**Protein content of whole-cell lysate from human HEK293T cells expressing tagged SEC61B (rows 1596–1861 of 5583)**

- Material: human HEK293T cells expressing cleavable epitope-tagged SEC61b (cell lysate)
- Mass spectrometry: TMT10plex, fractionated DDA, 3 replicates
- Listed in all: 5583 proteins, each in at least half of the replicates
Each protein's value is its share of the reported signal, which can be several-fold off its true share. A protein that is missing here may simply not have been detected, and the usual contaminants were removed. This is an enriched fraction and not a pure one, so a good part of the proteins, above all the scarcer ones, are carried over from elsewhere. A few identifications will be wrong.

EIF1AY (Eukaryotic translation initiation factor 1A, Y-chromosomal) [O14602]: 110 ppm, known location: cytoplasm; CDK5RAP2 (CDK5 regulatory subunit-associated protein 2) [Q96SN8]: 110 ppm, known location: cytoplasm and cytoskeleton; DARS2 (Aspartate--tRNA ligase, mitochondrial) [Q6PI48]: 110 ppm, known location: mitochondrion; NCKAP1 (Nck-associated protein 1) [Q9Y2A7]: 110 ppm, known location: cell membrane and cell projection; ALDH3A2 (Aldehyde dehydrogenase family 3 member A2) [P51648]: 110 ppm, known location: microsome membrane and endoplasmic reticulum; CLIP1 (CAP-Gly domain-containing linker protein 1) [P30622]: 110 ppm, known location: cytoplasm and cytoskeleton; PPP1CC (Serine/threonine-protein phosphatase PP1-gamma catalytic subunit) [P36873]: 110 ppm, known location: cytoplasm and nucleus; VPS26A (Vacuolar protein sorting-associated protein 26A) [O75436]: 110 ppm, known location: cytoplasm and endosome membrane; XPO4 (Exportin-4) [Q9C0E2]: 110 ppm, known location: cytoplasm and nucleus; MPRIP (Myosin phosphatase Rho-interacting protein) [Q6WCQ1]: 110 ppm, known location: cytoplasm and cytoskeleton; DHX36 (ATP-dependent DNA/RNA helicase DHX36) [Q9H2U1]: 110 ppm, known location: nucleus and cytoplasm; XPO5 (Exportin-5) [Q9HAV4]: 110 ppm, known location: nucleus and cytoplasm.
TRA2B (Transformer-2 protein homolog beta) [P62995]: 110 ppm, known location: nucleus; GPALPP1 (GPALPP motifs-containing protein 1) [Q8IXQ4]: 110 ppm; PLEKHA5 (Pleckstrin homology domain-containing family A member 5) [Q9HAU0]: 110 ppm, known location: cytoplasm; HSD17B12 (Very-long-chain 3-oxoacyl-CoA reductase) [Q53GQ0]: 110 ppm, known location: endoplasmic reticulum; RPS20 (Small ribosomal subunit protein uS10) [P60866]: 110 ppm, known location: cytoplasm; DAD1 (Dolichyl-diphosphooligosaccharide--protein glycosyltransferase subunit DAD1) [P61803]: 110 ppm, known location: endoplasmic reticulum; CYRIB (CYFIP-related Rac1 interactor B) [Q9NUQ9]: 110 ppm, known location: membrane and mitochondrion; RSF1 (Remodeling and spacing factor 1) [Q96T23]: 110 ppm, known location: nucleus; PGRMC2 (Membrane-associated progesterone receptor component 2) [O15173]: 110 ppm, known location: membrane and nucleus; WDHD1 (WD repeat and HMG-box DNA-binding protein 1) [O75717]: 110 ppm, known location: nucleus and nucleoplasm; TUBGCP6 (Gamma-tubulin complex component 6) [Q96RT7]: 110 ppm, known location: cytoplasm and cytoskeleton; SLC39A14 (Metal cation symporter ZIP14) [Q15043]: 110 ppm, known location: cell membrane and apical cell membrane.
PLK1 (Serine/threonine-protein kinase PLK1) [P53350]: 110 ppm, known location: nucleus and chromosome; SRM (Spermidine synthase) [P19623]: 110 ppm; GLS (Glutaminase kidney isoform, mitochondrial) [O94925]: 100 ppm, known location: mitochondrion and cytoplasm; OGA (Protein O-GlcNAcase) [O60502]: 100 ppm, known location: nucleus and cytoplasm; UTP15 (U3 small nucleolar RNA-associated protein 15 homolog) [Q8TED0]: 100 ppm, known location: nucleus and nucleolus; MTPAP (Poly(A) RNA polymerase, mitochondrial) [Q9NVV4]: 100 ppm, known location: cytoplasm and mitochondrion; PDLIM1 (PDZ and LIM domain protein 1) [O00151]: 100 ppm, known location: cytoplasm and cytoskeleton; PYCR2 (Pyrroline-5-carboxylate reductase 2) [Q96C36]: 100 ppm, known location: cytoplasm and mitochondrion; URB1 (Nucleolar pre-ribosomal-associated protein 1) [O60287]: 100 ppm, known location: nucleus and nucleolus; ARID1A (AT-rich interactive domain-containing protein 1A) [O14497]: 100 ppm, known location: nucleus; TIMELESS (Protein timeless homolog) [Q9UNS1]: 100 ppm, known location: nucleus and chromosome; SRPK1 (SRSF protein kinase 1) [Q96SB4]: 100 ppm, known location: cytoplasm and nucleus.
HM13 (Signal peptide peptidase) [Q8TCT9]: 100 ppm, known location: endoplasmic reticulum and membrane; POLR3B (DNA-directed RNA polymerase III subunit RPC2) [Q9NW08]: 100 ppm, known location: nucleus and cytoplasm; THYN1 (Thymocyte nuclear protein 1) [Q9P016]: 100 ppm, known location: nucleus; CKAP2 (Cytoskeleton-associated protein 2) [Q8WWK9]: 100 ppm, known location: cytoplasm and cytoskeleton; ALDH5A1 (Succinate-semialdehyde dehydrogenase, mitochondrial) [P51649]: 100 ppm, known location: mitochondrion; PAPSS1 (Bifunctional 3'-phosphoadenosine 5'-phosphosulfate synthase 1) [O43252]: 100 ppm; ARFIP2 (Arfaptin-2) [P53365]: 100 ppm, known location: Golgi; NCAPH (Condensin complex subunit 2) [Q15003]: 100 ppm, known location: nucleus and cytoplasm; SGTA (Small glutamine-rich tetratricopeptide repeat-containing protein alpha) [O43765]: 100 ppm, known location: cytoplasm and nucleus; LYPLA1 (Acyl-protein thioesterase 1) [O75608]: 100 ppm, known location: cytoplasm and cell membrane; ESS2 (Splicing factor ESS-2 homolog) [Q96DF8]: 100 ppm, known location: nucleus; KNOP1 (Lysine-rich nucleolar protein 1) [Q1ED39]: 100 ppm, known location: nucleus and nucleolus.
DNAJC9 (DnaJ homolog subfamily C member 9) [Q8WXX5]: 100 ppm, known location: nucleus and cytoplasm; COG1 (Conserved oligomeric Golgi complex subunit 1) [Q8WTW3]: 100 ppm, known location: Golgi; PUS1 (Pseudouridylate synthase 1 homolog) [Q9Y606]: 100 ppm, known location: mitochondrion and nucleus; MPHOSPH6 (M-phase phosphoprotein 6) [Q99547]: 100 ppm, known location: nucleus and nucleolus; ZC3HC1 (Zinc finger C3HC-type protein 1) [Q86WB0]: 100 ppm, known location: nucleus; UBE2V1 (Ubiquitin-conjugating enzyme E2 variant 1) [Q13404]: 100 ppm, known location: nucleus; OXSR1 (Serine/threonine-protein kinase OSR1) [O95747]: 100 ppm, known location: cytoplasm; NOL9 (Polynucleotide 5'-hydroxyl-kinase NOL9) [Q5SY16]: 100 ppm, known location: nucleus and nucleolus; USP9Y (Ubiquitin carboxyl-terminal hydrolase 9Y) [O00507]: 100 ppm; CIRBP (Cold-inducible RNA-binding protein) [Q14011]: 100 ppm, known location: nucleus and nucleoplasm; ANKLE2 (Ankyrin repeat and LEM domain-containing protein 2) [Q86XL3]: 100 ppm, known location: endoplasmic reticulum; PTCD3 (Small ribosomal subunit protein mS39) [Q96EY7]: 100 ppm, known location: mitochondrion.
TBRG4 (FAST kinase domain-containing protein 4) [Q969Z0]: 100 ppm, known location: mitochondrion; NDUFA10 (NADH dehydrogenase [ubiquinone] 1 alpha subcomplex subunit 10, mitochondrial) [O95299]: 100 ppm, known location: mitochondrion; TTC1 (Tetratricopeptide repeat protein 1) [Q99614]: 100 ppm; NDUFA6 (NADH dehydrogenase [ubiquinone] 1 alpha subcomplex subunit 6) [P56556]: 100 ppm, known location: mitochondrion; GOLGA4 (Golgin subfamily A member 4) [Q13439]: 100 ppm, known location: cytoplasm and Golgi; FHL1 (Four and a half LIM domains protein 1) [Q13642]: 100 ppm, known location: cytoplasm and nucleus; CELF1 (CUGBP Elav-like family member 1) [Q92879]: 100 ppm, known location: nucleus and cytoplasm; ARID2 (AT-rich interactive domain-containing protein 2) [Q68CP9]: 100 ppm, known location: nucleus; PEX1 (Peroxisomal ATPase PEX1) [O43933]: 100 ppm, known location: cytoplasm and cytosol; PIGK (GPI-anchor transamidase) [Q92643]: 100 ppm, known location: endoplasmic reticulum; KBTBD6 (Kelch repeat and BTB domain-containing protein 6) [Q86V97]: 100 ppm, known location: cytoplasm and nucleus; NUDT5 (ADP-sugar pyrophosphatase) [Q9UKK9]: 100 ppm, known location: nucleus.
NOP53 (Ribosome biogenesis protein NOP53) [Q9NZM5]: 100 ppm, known location: nucleus and nucleolus; CAMSAP1 (Calmodulin-regulated spectrin-associated protein 1) [Q5T5Y3]: 100 ppm, known location: cytoplasm and cytoskeleton; CHID1 (Chitinase domain-containing protein 1) [Q9BWS9]: 100 ppm, known location: secreted and lysosome; PCDH7 (Protocadherin-7) [O60245]: 100 ppm, known location: cell membrane; LARP4 (La-related protein 4) [Q71RC2]: 100 ppm, known location: cytoplasm and stress granule; RPL38 (Large ribosomal subunit protein eL38) [P63173]: 100 ppm, known location: cytoplasm; ANKHD1 (Ankyrin repeat and KH domain-containing protein 1) [Q8IWZ3]: 100 ppm, known location: cytoplasm; FKBP2 (Peptidyl-prolyl cis-trans isomerase FKBP2) [P26885]: 100 ppm, known location: endoplasmic reticulum; TRRAP (Transformation/transcription domain-associated protein) [Q9Y4A5]: 100 ppm, known location: nucleus; BCS1L (Mitochondrial chaperone BCS1) [Q9Y276]: 100 ppm, known location: mitochondrion; ARFIP1 (Arfaptin-1) [P53367]: 100 ppm, known location: Golgi; RTN3 (Reticulon-3) [O95197]: 100 ppm, known location: endoplasmic reticulum and Golgi.
SUMO2 (Small ubiquitin-related modifier 2) [P61956]: 100 ppm, known location: nucleus and pml body; PRKACB (cAMP-dependent protein kinase catalytic subunit beta) [P22694]: 100 ppm, known location: cytoplasm and cell membrane; VPS53 (Vacuolar protein sorting-associated protein 53 homolog) [Q5VIR6]: 100 ppm, known location: Golgi and endosome membrane; INPP5A (Inositol polyphosphate-5-phosphatase A) [Q14642]: 100 ppm, known location: cell membrane and cell projection; NDUFA4 (Cytochrome c oxidase subunit NDUFA4) [O00483]: 99 ppm, known location: mitochondrion; TSG101 (Tumor susceptibility gene 101 protein) [Q99816]: 99 ppm, known location: cytoplasm and early endosome membrane; MBD3 (Methyl-CpG-binding domain protein 3) [O95983]: 99 ppm, known location: nucleus and chromosome; RPRD1B (Regulation of nuclear pre-mRNA domain-containing protein 1B) [Q9NQG5]: 99 ppm, known location: nucleus; TMEM214 (Transmembrane protein 214) [Q6NUQ4]: 99 ppm, known location: endoplasmic reticulum; CUX1 (Homeobox protein cut-like 1) [P39880]: 99 ppm, known location: nucleus; RPAP3 (RNA polymerase II-associated protein 3) [Q9H6T3]: 99 ppm; JPH1 (Junctophilin-1) [Q9HDC5]: 99 ppm, known location: cell membrane and endoplasmic reticulum.
RTN4 (Reticulon-4) [Q9NQC3]: 99 ppm, known location: endoplasmic reticulum and cell membrane; MAP1A (Microtubule-associated protein 1A) [P78559]: 99 ppm, known location: cytoplasm and cytoskeleton; NUCKS1 (Nuclear ubiquitous casein and cyclin-dependent kinase substrate 1) [Q9H1E3]: 98 ppm, known location: nucleus and chromosome; CAPN1 (Calpain-1 catalytic subunit) [P07384]: 98 ppm, known location: cytoplasm and cell membrane; SRPK2 (SRSF protein kinase 2) [P78362]: 98 ppm, known location: cytoplasm and nucleus; TARDBP (TAR DNA-binding protein 43) [Q13148]: 98 ppm, known location: nucleus and cytoplasm; ARPC1A (Actin-related protein 2/3 complex subunit 1A) [Q92747]: 98 ppm, known location: cytoplasm and cytoskeleton; EIF3D (Eukaryotic translation initiation factor 3 subunit D) [O15371]: 98 ppm, known location: cytoplasm; LRP1 (Prolow-density lipoprotein receptor-related protein 1) [Q07954]: 98 ppm, known location: cell membrane and membrane; WBP4 (WW domain-binding protein 4) [O75554]: 98 ppm, known location: nucleus; ARFGAP2 (ADP-ribosylation factor GTPase-activating protein 2) [Q8N6H7]: 98 ppm, known location: cytoplasm and Golgi; GRHPR (Glyoxylate reductase/hydroxypyruvate reductase) [Q9UBQ7]: 98 ppm.
CIAPIN1 (Anamorsin) [Q6FI81]: 98 ppm, known location: cytoplasm and nucleus; UBE2L3 (Ubiquitin-conjugating enzyme E2 L3) [P68036]: 97 ppm, known location: nucleus and cytoplasm; MYO1E (Unconventional myosin-Ie) [Q12965]: 97 ppm, known location: cytoplasm and cytoskeleton; KIFC1 (Kinesin-like protein KIFC1) [Q9BW19]: 97 ppm, known location: nucleus and cytoplasm; TRAPPC8 (Trafficking protein particle complex subunit 8) [Q9Y2L5]: 97 ppm, known location: Golgi; ECPAS (Proteasome adapter and scaffold protein ECM29) [Q5VYK3]: 97 ppm, known location: endoplasmic reticulum and endosome; SNRPA1 (U2 small nuclear ribonucleoprotein A') [P09661]: 97 ppm, known location: nucleus; FTL (Ferritin light chain) [P02792]: 97 ppm, known location: cytoplasmic vesicle and autophagosome; DST (Dystonin) [Q03001]: 97 ppm, known location: cytoplasm and cytoskeleton; MAP4K3 (Mitogen-activated protein kinase kinase kinase kinase 3) [Q8IVH8]: 97 ppm; EHMT1 (Histone-lysine N-methyltransferase EHMT1) [Q9H9B1]: 97 ppm, known location: nucleus and chromosome; YME1L1 (ATP-dependent zinc metalloprotease YME1L1) [Q96TA2]: 97 ppm, known location: mitochondrion.
SCFD1 (Sec1 family domain-containing protein 1) [Q8WVM8]: 97 ppm, known location: cytoplasm and endoplasmic reticulum; STK26 (Serine/threonine-protein kinase 26) [Q9P289]: 97 ppm, known location: cytoplasm and Golgi; MRPS25 (Small ribosomal subunit protein mS25) [P82663]: 97 ppm, known location: mitochondrion; KRT18 (Keratin, type I cytoskeletal 18) [P05783]: 97 ppm, known location: nucleus and cytoplasm; TRIM24 (Transcription intermediary factor 1-alpha) [O15164]: 96 ppm, known location: nucleus and cytoplasm; LARP7 (La-related protein 7) [Q4G0J3]: 96 ppm, known location: nucleus and nucleoplasm; RNF14 (E3 ubiquitin-protein ligase RNF14) [Q9UBS8]: 96 ppm, known location: cytoplasm and nucleus; RAB3D (Ras-related protein Rab-3D) [O95716]: 96 ppm, known location: cell membrane; SAR1A (Small COPII coat GTPase SAR1A) [Q9NR31]: 96 ppm, known location: endoplasmic reticulum and Golgi; TBL3 (Transducin beta-like protein 3) [Q12788]: 96 ppm, known location: nucleus and nucleolus; NENF (Neudesin) [Q9UMX5]: 96 ppm, known location: secreted and extracellular space; ADPRS (ADP-ribosylhydrolase ARH3) [Q9NX46]: 96 ppm, known location: nucleus and cytoplasm.
DHX38 (Pre-mRNA-splicing factor ATP-dependent RNA helicase PRP16) [Q92620]: 96 ppm, known location: nucleus; ANAPC10 (Anaphase-promoting complex subunit 10) [Q9UM13]: 96 ppm; PUM2 (Pumilio homolog 2) [Q8TB72]: 96 ppm, known location: cytoplasm and cytoplasmic granule; JAK1 (Tyrosine-protein kinase JAK1) [P23458]: 96 ppm, known location: endomembrane system; RAD21 (Double-strand-break repair protein rad21 homolog) [O60216]: 96 ppm, known location: nucleus and chromosome; AARS2 (Alanine--tRNA ligase, mitochondrial) [Q5JTZ9]: 95 ppm, known location: mitochondrion; ZMYND8 (MYND-type zinc finger-containing chromatin reader ZMYND8) [Q9ULU4]: 95 ppm, known location: nucleus and chromosome; RBM10 (RNA-binding protein 10) [P98175]: 95 ppm, known location: nucleus; RABEP2 (Rab GTPase-binding effector protein 2) [Q9H5N1]: 95 ppm, known location: cytoplasm and early endosome; CPNE1 (Copine-1) [Q99829]: 95 ppm, known location: nucleus and cytoplasm; CCDC9 (Coiled-coil domain-containing protein 9) [Q9Y3X0]: 95 ppm; LARP1B (La-related protein 1B) [Q659C4]: 95 ppm.
NSMCE1 (Non-structural maintenance of chromosomes element 1 homolog) [Q8WV22]: 95 ppm, known location: nucleus and chromosome; PBRM1 (Protein polybromo-1) [Q86U86]: 95 ppm, known location: nucleus; BOLA2 (BolA-like protein 2) [Q9H3K6]: 95 ppm, known location: cytoplasm and nucleus; PRKCD (Protein kinase C delta type) [Q05655]: 95 ppm, known location: cytoplasm and perinuclear region; USP5 (Ubiquitin carboxyl-terminal hydrolase 5) [P45974]: 95 ppm, known location: cytoplasm and stress granule; TMX3 (Protein disulfide-isomerase TMX3) [Q96JJ7]: 95 ppm, known location: endoplasmic reticulum; SNX1 (Sorting nexin-1) [Q13596]: 95 ppm, known location: endosome membrane and Golgi; GOLGA2 (Golgin subfamily A member 2) [Q08379]: 94 ppm, known location: Golgi and endoplasmic reticulum; RRP8 (Ribosomal RNA-processing protein 8) [O43159]: 94 ppm, known location: nucleus and nucleolus; HSPA14 (Heat shock 70 kDa protein 14) [Q0VDF9]: 94 ppm, known location: cytoplasm and cytosol; RADX (RPA-related protein RADX) [Q6NSI4]: 94 ppm, known location: chromosome; KIF23 (Kinesin-like protein KIF23) [Q02241]: 94 ppm, known location: nucleus and cytoplasm.
USP34 (Ubiquitin carboxyl-terminal hydrolase 34) [Q70CQ2]: 94 ppm; LIG3 (DNA ligase 3) [P49916]: 94 ppm, known location: mitochondrion and nucleus; ACO1 (Cytoplasmic aconitate hydratase) [P21399]: 94 ppm, known location: cytoplasm and cytosol; CIT (Citron Rho-interacting kinase) [O14578]: 94 ppm, known location: cytoplasm; DDX20 (Probable ATP-dependent RNA helicase DDX20) [Q9UHI6]: 94 ppm, known location: cytoplasm and nucleus; ABCB8 (Mitochondrial potassium channel ATP-binding subunit) [Q9NUT2]: 94 ppm, known location: mitochondrion; ANXA4 (Annexin A4) [P09525]: 94 ppm, known location: zymogen granule membrane; WASF2 (Actin-binding protein WASF2) [Q9Y6W5]: 94 ppm, known location: cytoplasm and cytoskeleton; KAT7 (Histone acetyltransferase KAT7) [O95251]: 93 ppm, known location: nucleus and chromosome; TAOK3 (Serine/threonine-protein kinase TAO3) [Q9H2K8]: 93 ppm, known location: cytoplasm and cell membrane; MRPS27 (Small ribosomal subunit protein mS27) [Q92552]: 93 ppm, known location: cytoplasm and mitochondrion; WDR48 (WD repeat-containing protein 48) [Q8TAF3]: 93 ppm, known location: nucleus and cytoplasm.
KMT2A (Histone-lysine N-methyltransferase 2A) [Q03164]: 93 ppm, known location: nucleus; ERLEC1 (Endoplasmic reticulum lectin 1) [Q96DZ1]: 93 ppm, known location: endoplasmic reticulum; FKBP8 (Peptidyl-prolyl cis-trans isomerase FKBP8) [Q14318]: 93 ppm, known location: mitochondrion; CYP2S1 (Cytochrome P450 2S1) [Q96SQ9]: 93 ppm, known location: endoplasmic reticulum and microsome membrane; UAP1 (UDP-N-acetylhexosamine pyrophosphorylase) [Q16222]: 93 ppm, known location: cytoplasm and cytosol; ARHGEF1 (Rho guanine nucleotide exchange factor 1) [Q92888]: 93 ppm, known location: cytoplasm and membrane; EIF4E (Eukaryotic translation initiation factor 4E) [P06730]: 93 ppm, known location: cytoplasm and p-body; OXCT1 (Succinyl-CoA:3-ketoacid coenzyme A transferase 1, mitochondrial) [P55809]: 93 ppm, known location: mitochondrion; NCOR1 (Nuclear receptor corepressor 1) [O75376]: 92 ppm, known location: nucleus; PTGFRN (Prostaglandin F2 receptor negative regulator) [Q9P2B2]: 92 ppm, known location: endoplasmic reticulum and Golgi; WAPL (Wings apart-like protein homolog) [Q7Z5K2]: 92 ppm, known location: nucleus and chromosome; C1QBP (Complement component 1 Q subcomponent-binding protein, mitochondrial) [Q07021]: 92 ppm, known location: mitochondrion and nucleus.
MECR (Enoyl-[acyl-carrier-protein] reductase, mitochondrial) [Q9BV79]: 92 ppm, known location: mitochondrion and cytoplasm; PAF1 (RNA polymerase II-associated factor 1 homolog) [Q8N7H5]: 92 ppm, known location: nucleus; SUGT1 (Protein SGT1 homolog) [Q9Y2Z0]: 92 ppm, known location: cytoplasm and nucleus; MARCKSL1 (MARCKS-related protein) [P49006]: 92 ppm, known location: cytoplasm and cytoskeleton; PEX14 (Peroxisomal membrane protein PEX14) [O75381]: 92 ppm, known location: peroxisome; DNAJC11 (DnaJ homolog subfamily C member 11) [Q9NVH1]: 92 ppm, known location: mitochondrion; PNP (Purine nucleoside phosphorylase) [P00491]: 92 ppm, known location: cytoplasm; ARGLU1 (Arginine and glutamate-rich protein 1) [Q9NWB6]: 92 ppm, known location: nucleus and chromosome; ZW10 (Centromere/kinetochore protein zw10 homolog) [O43264]: 92 ppm, known location: cytoplasm and endoplasmic reticulum; TMED5 (Transmembrane emp24 domain-containing protein 5) [Q9Y3A6]: 92 ppm, known location: endoplasmic reticulum and Golgi; PPIL1 (Peptidyl-prolyl cis-trans isomerase-like 1) [Q9Y3C6]: 92 ppm, known location: nucleus; CWC27 (Spliceosome-associated protein CWC27 homolog) [Q6UX04]: 92 ppm, known location: nucleus.
SH3BGRL (Adapter SH3BGRL) [O75368]: 91 ppm, known location: cytoplasm and cytosol; NXF1 (Nuclear RNA export factor 1) [Q9UBU9]: 91 ppm, known location: nucleus and nucleoplasm; QSOX2 (Sulfhydryl oxidase 2) [Q6ZRP7]: 91 ppm, known location: membrane and secreted; PRPSAP2 (Phosphoribosyl pyrophosphate synthase-associated protein 2) [O60256]: 91 ppm; SCAMP3 (Secretory carrier-associated membrane protein 3) [O14828]: 91 ppm, known location: membrane; GOT1 (Aspartate aminotransferase, cytoplasmic) [P17174]: 91 ppm, known location: cytoplasm; PNKP (Bifunctional polynucleotide phosphatase/kinase) [Q96T60]: 91 ppm, known location: nucleus and chromosome; GPS1 (COP9 signalosome complex subunit 1) [Q13098]: 91 ppm, known location: cytoplasm and nucleus; AKAP8 (A-kinase anchor protein 8) [O43823]: 91 ppm, known location: nucleus and nucleolus; POLR1E (DNA-directed RNA polymerase I subunit RPA49) [Q9GZS1]: 91 ppm, known location: nucleus and nucleolus; GALK1 (Galactokinase) [P51570]: 91 ppm; SF1 (Splicing factor 1) [Q15637]: 91 ppm, known location: nucleus.
RPL22 (Large ribosomal subunit protein eL22) [P35268]: 91 ppm, known location: cytoplasm; PRXL2A (Peroxiredoxin-like 2A) [Q9BRX8]: 91 ppm, known location: cytoplasm and secreted; CLASP1 (CLIP-associating protein 1) [Q7Z460]: 91 ppm, known location: cytoplasm and cytoskeleton; DSN1 (Kinetochore-associated protein DSN1 homolog) [Q9H410]: 91 ppm, known location: nucleus and chromosome; STX4 (Syntaxin-4) [Q12846]: 91 ppm, known location: cell membrane and cell projection; DDI2 (Protein DDI1 homolog 2) [Q5TDH0]: 90 ppm, known location: cytoplasm and cytosol; SLTM (SAFB-like transcription modulator) [Q9NWH9]: 90 ppm, known location: nucleus; METAP1 (Methionine aminopeptidase 1) [P53582]: 90 ppm, known location: cytoplasm; PELO (Protein pelota homolog) [Q9BRX2]: 90 ppm, known location: cytoplasm; DHRS1 (Dehydrogenase/reductase SDR family member 1) [Q96LJ7]: 90 ppm, known location: endoplasmic reticulum; OGDH (2-oxoglutarate dehydrogenase complex component E1) [Q02218]: 90 ppm, known location: mitochondrion and nucleus; DHODH (Dihydroorotate dehydrogenase (quinone), mitochondrial) [Q02127]: 90 ppm, known location: mitochondrion.
MAP4K4 (Mitogen-activated protein kinase kinase kinase kinase 4) [O95819]: 90 ppm, known location: cytoplasm; RETSAT (All-trans-retinol 13,14-reductase) [Q6NUM9]: 90 ppm, known location: endoplasmic reticulum; PDK3 ([Pyruvate dehydrogenase (acetyl-transferring)] kinase isozyme 3, mitochondrial) [Q15120]: 90 ppm, known location: mitochondrion; METTL14 (N(6)-adenosine-methyltransferase non-catalytic subunit METTL14) [Q9HCE5]: 90 ppm, known location: nucleus; LRBA (Lipopolysaccharide-responsive and beige-like anchor protein) [P50851]: 90 ppm, known location: cell membrane and endoplasmic reticulum; CAT (Catalase) [P04040]: 90 ppm, known location: peroxisome; IDH3B (Isocitrate dehydrogenase [NAD] subunit beta, mitochondrial) [O43837]: 89 ppm, known location: mitochondrion; SCAF8 (SR-related and CTD-associated factor 8) [Q9UPN6]: 89 ppm, known location: nucleus; PTCD1 (Pentatricopeptide repeat-containing protein 1, mitochondrial) [O75127]: 89 ppm, known location: mitochondrion; PRRC2B (Protein PRRC2B) [Q5JSZ5]: 89 ppm; PPIE (Peptidyl-prolyl cis-trans isomerase E) [Q9UNP9]: 89 ppm, known location: nucleus; NFU1 (NFU1 iron-sulfur cluster scaffold homolog, mitochondrial) [Q9UMS0]: 89 ppm, known location: mitochondrion and cytoplasm.
MRPL48 (Large ribosomal subunit protein mL48) [Q96GC5]: 89 ppm, known location: mitochondrion; SPTLC2 (Serine palmitoyltransferase 2) [O15270]: 89 ppm, known location: endoplasmic reticulum; PCYT1A (Choline-phosphate cytidylyltransferase A) [P49585]: 88 ppm, known location: cytoplasm and cytosol; DDX41 (Probable ATP-dependent RNA helicase DDX41) [Q9UJV9]: 88 ppm, known location: nucleus and cytoplasm; RPS17 (Small ribosomal subunit protein eS17) [P08708]: 88 ppm, known location: cytoplasm and nucleus; SLC25A12 (Electrogenic aspartate/glutamate antiporter SLC25A12, mitochondrial) [O75746]: 88 ppm, known location: mitochondrion; TMED8 (Protein TMED8) [Q6PL24]: 88 ppm; PPP4R2 (Serine/threonine-protein phosphatase 4 regulatory subunit 2) [Q9NY27]: 88 ppm, known location: cytoplasm and cytoskeleton; CDCA2 (Cell division cycle-associated protein 2) [Q69YH5]: 88 ppm, known location: nucleus; WNK1 (Serine/threonine-protein kinase WNK1) [Q9H4A3]: 88 ppm, known location: cytoplasm and nucleus; ECI1 (Enoyl-CoA delta isomerase 1, mitochondrial) [P42126]: 88 ppm, known location: mitochondrion; ATL2 (Atlastin-2) [Q8NHH9]: 87 ppm, known location: endoplasmic reticulum.
AKAP1 (A-kinase anchor protein 1, mitochondrial) [Q92667]: 87 ppm, known location: mitochondrion; TMED9 (Transmembrane emp24 domain-containing protein 9) [Q9BVK6]: 87 ppm, known location: endoplasmic reticulum and Golgi; ALDH1A3 (Retinaldehyde dehydrogenase 3) [P47895]: 87 ppm, known location: cytoplasm; UBQLN1 (Ubiquilin-1) [Q9UMX0]: 87 ppm, known location: cytoplasm and nucleus; ACSL3 (Fatty acid CoA ligase Acsl3) [O95573]: 87 ppm, known location: mitochondrion and peroxisome; FKBP9 (Peptidyl-prolyl cis-trans isomerase FKBP9) [O95302]: 87 ppm, known location: endoplasmic reticulum; SAR1B (Small COPII coat GTPase SAR1B) [Q9Y6B6]: 87 ppm, known location: endoplasmic reticulum and Golgi; INTS7 (Integrator complex subunit 7) [Q9NVH2]: 86 ppm, known location: nucleus and chromosome; CEP290 (Centrosomal protein of 290 kDa) [O15078]: 86 ppm, known location: cytoplasm and cytoskeleton; SMCHD1 (Structural maintenance of chromosomes flexible hinge domain-containing protein 1) [A6NHR9]: 86 ppm, known location: chromosome; APEH (Acylamino-acid-releasing enzyme) [P13798]: 86 ppm, known location: cytoplasm; RPS28 (Small ribosomal subunit protein eS28) [P62857]: 86 ppm, known location: cytoplasm and cytosol.
SRP14 (Signal recognition particle 14 kDa protein) [P37108]: 86 ppm, known location: cytoplasm; STK10 (Serine/threonine-protein kinase 10) [O94804]: 86 ppm, known location: cell membrane; NSRP1 (Nuclear speckle splicing regulatory protein 1) [Q9H0G5]: 86 ppm, known location: nucleus; RPS24 (Small ribosomal subunit protein eS24) [P62847]: 86 ppm, known location: cytoplasm and nucleus; KIF7 (Kinesin-like protein KIF7) [Q2M1P5]: 86 ppm, known location: cell projection and cilium; EHD1 (EH domain-containing protein 1) [Q9H4M9]: 86 ppm, known location: recycling endosome membrane and early endosome membrane; DPP3 (Dipeptidyl peptidase 3) [Q9NY33]: 86 ppm, known location: cytoplasm and cytosol; TNKS1BP1 (182 kDa tankyrase-1-binding protein) [Q9C0C2]: 86 ppm, known location: nucleus and cytoplasm; LRRC57 (Leucine-rich repeat-containing protein 57) [Q8N9N7]: 86 ppm, known location: membrane; SRP54 (Signal recognition particle subunit SRP54) [P61011]: 86 ppm, known location: nucleus and cytoplasm; CEP78 (Centrosomal protein of 78 kDa) [Q5JTW2]: 86 ppm, known location: cytoplasm and cytoskeleton; HEXA (Beta-hexosaminidase subunit alpha) [P06865]: 86 ppm, known location: lysosome.
UNC45A (Protein unc-45 homolog A) [Q9H3U1]: 85 ppm, known location: cytoplasm and perinuclear region; SCD (Stearoyl-CoA desaturase) [O00767]: 85 ppm, known location: endoplasmic reticulum.